**Drosophila melanogaster LeuRS-m – leucine--tRNA ligase**

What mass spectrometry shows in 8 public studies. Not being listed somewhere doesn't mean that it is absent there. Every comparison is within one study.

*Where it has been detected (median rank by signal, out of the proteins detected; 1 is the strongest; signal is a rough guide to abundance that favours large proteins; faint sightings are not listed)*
- S2R+ cells: no. 940 of 4200 (1 study)
- flight muscle: no. 1200 of 2200 (1 study)
- head: no. 2100 of 5800 (2 studies, 1600 to 2700)
- prepupa: no. 2900 of 6900 (1 study)
- larva: no. 2700 of 5100 (2 studies, 2500 to 2800)

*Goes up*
- RpS3 heterozygous mutant vs wild type [wing imaginal discs of third-instar larvae of Drosophila melanogaster]: 1.6-fold (n=3)

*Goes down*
- salm knockdown vs wild type [indirect flight muscles of adult Drosophila melanogaster]: 1.8-fold (n=2)

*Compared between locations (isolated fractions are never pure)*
- jump muscle vs flight muscle [Drosophila melanogaster]: 4.3-fold lower (n=2)